**Mus musculus Mier3 – Mesoderm induction early response protein 3**

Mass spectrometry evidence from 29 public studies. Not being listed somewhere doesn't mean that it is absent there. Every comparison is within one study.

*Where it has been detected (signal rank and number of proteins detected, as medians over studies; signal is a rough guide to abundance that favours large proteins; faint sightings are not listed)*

* morula  rank 1300 of 4300 (2 studies, 1000 to 1500)
* round spermatids  rank 2600 of 7000 (1 study)
* spleen  rank 3600 of 8300 (2 studies, 2500 to 4700)
* testis  rank 4400 of 8400 (3 studies, 1200 to 5300)
* B16-F10 cells  rank 4200 of 7400 (1 study)
* hematopoietic progenitor cells  rank 4200 of 6600 (1 study)
* embryonic stem cells  rank 4800 of 7700 (2 studies, 4300 to 5400)
* hepatoma cells  rank 5200 of 8600 (1 study)
* B cells  rank 5000 of 7500 (1 study)
* spermatocytes  rank 4800 of 7000 (1 study)
* ML-1 cells  rank 5000 of 7100 (1 study)

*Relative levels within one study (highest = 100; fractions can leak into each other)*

* 8-cell embryo 100, morula 97, blastocyst 70, late 1-cell embryo 63, down to late 2-cell embryo 30

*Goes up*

* mouse oocytes and preimplantation embryos; 8-cell embryo vs 4-cell embryo: 2.2-fold (n=3)
* CD19+ B cells sorted from lymph nodes of adult C57BL/6 mice; LPS and IL-4 (24 h) vs naive: 3.4-fold (n=3)
* primary CD4+ T cells from mice transduced with a Foxk1 vector vs primary CD4+ T cells from mice transduced with an empty vector; FOXK1 overexpression vs empty vector, both activated with CD3/CD28 for 48 h: 1.6-fold (n=4)
* activated OT-1 CD8 T cells expanded in culture from mouse lymph nodes, fixed and sorted by cell cycle phase; late G1 (high phospho-Rb) vs G0/early G1 (low phospho-Rb): 1.5-fold (n=3)
* 46C mouse embryonic stem cells; 2i + LIF medium vs serum + LIF medium: 1.6-fold (n=2)
* mouse oocytes and preimplantation embryos; late 1-cell embryo vs MII oocyte: 1.6-fold (n=3)
* sorted male germ cells from mouse testis; early pachytene vs zygotene spermatocytes: 4.4-fold (n=3)

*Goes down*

* subcellular fractions of mouse Ba/F3 cells expressing FLT3-ITD in the juxtamembrane domain; midostaurin (100 nM, 24 h) vs untreated: quantified only in JMD F2 untreated (n=3)
* tibial bone marrow of adult male C57BL/6JCrl mice; adenine-induced chronic kidney disease vs control diet, both vehicle-treated: 2-fold (n=5)
* mouse Hepa1-6 hepatoma cells; 6-AN/Cys@ZIF-8 (24 h) vs untreated: 1.8-fold (n=4)
* mouse oocytes and preimplantation embryos; late 2-cell embryo vs late 1-cell embryo: 2.1-fold (n=3)
* cultured primary mouse mast cells; IgE, IL-4 and IL-33 vs untreated: 2.1-fold (n=4)
* primary hepatocytes isolated from liver of adult male C57BL/6NTac mice and 2D-cultured vs liver of adult male C57BL/6NTac mice; 24 h 2D culture of primary hepatocytes vs whole liver: 1.6-fold (n=8)
* sorted male germ cells from mouse testis; zygotene vs leptotene spermatocytes: 1.5-fold (n=3)
* spleen of C57BL/6J mice; 4 weeks vs 1 week of age: 2.2-fold (n=10)

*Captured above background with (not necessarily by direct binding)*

* anti-FLAG pull-downs from Hdac1/2 double-knockout mouse embryonic stem cells; wild-type HDAC1-Flag pull-down vs no-rescue control pull-down: quantified only in HDAC1 WT (n=4)

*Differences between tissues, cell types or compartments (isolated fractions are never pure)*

* mouse neural stem cells; nucleus vs cytosol: 2.3-fold lower (n=4)

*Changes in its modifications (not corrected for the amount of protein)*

* S114 phosphorylation (Q3UHF3): mouse Ba/F3 pro-B cells expressing JAK2 V617F; Ybx1 shRNA knockdown vs non-targeting shRNA: 1.8-fold higher (n=4)
* S123 phosphorylation (Q3UHF3): mouse Ba/F3 pro-B cells expressing JAK2 V617F; Ybx1 shRNA knockdown vs non-targeting shRNA: 2.1-fold higher (n=4)
* S156 phosphorylation (Q3UHF3): mouse Ba/F3 pro-B cells expressing JAK2; JAK2 V617F vs wild-type JAK2, both untreated: 3.6-fold higher (n=4)
* S156 phosphorylation (Q3UHF3): mouse Ba/F3 pro-B cells expressing JAK2; EPO vs untreated, wild-type JAK2: 2.6-fold higher (n=4)
* S165 phosphorylation (Q3UHF3): mouse Ba/F3 pro-B cells expressing JAK2; JAK2 V617F vs wild-type JAK2, both untreated: 2.1-fold higher (n=4)
* S165 phosphorylation (Q3UHF3): quiescent primary lung fibroblasts from mice, grown to confluence in culture; 450 mOsm/l medium vs 350 mOsm/l control, both at 37 °C: 1.4-fold higher (n=2)
* S52 phosphorylation (Q3UHF3): mouse Ba/F3 pro-B cells expressing JAK2; JAK2 V617F vs wild-type JAK2, both untreated: quantified only in V617F untreated (n=4)
* S52 phosphorylation (Q3UHF3): mouse Ba/F3 pro-B cells expressing JAK2 V617F; Ybx1 shRNA knockdown vs non-targeting shRNA: 1.5-fold higher (n=4)
* S52 phosphorylation (Q3UHF3): mouse embryonic stem cells (E14TG2a) differentiated towards epiblast-like cells; 72 h of epiblast-like cell induction vs untreated: 1.8-fold lower (n=4)
* S53 phosphorylation (Q3UHF3): mouse Ba/F3 pro-B cells expressing JAK2; JAK2 V617F vs wild-type JAK2, both untreated: quantified only in V617F untreated (n=4)
* T163 phosphorylation (Q3UHF3): mouse Ba/F3 pro-B cells expressing JAK2; JAK2 V617F vs wild-type JAK2, both untreated: 2.1-fold higher (n=4)